== LOC100910852 (Protein LOC100910852), Rattus norvegicus ==

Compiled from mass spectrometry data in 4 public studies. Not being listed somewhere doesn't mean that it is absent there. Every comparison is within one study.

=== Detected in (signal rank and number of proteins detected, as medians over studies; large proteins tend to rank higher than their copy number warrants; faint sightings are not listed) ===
testis	rank 2400 of 4400 (2 studies, 1400 to 3500)
spermatids	rank 2400 of 4200 (1 study)

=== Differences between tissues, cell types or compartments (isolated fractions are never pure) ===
synaptic vesicle fraction vs synaptosome fraction [Rattus norvegicus brain]: 11× higher (n=3)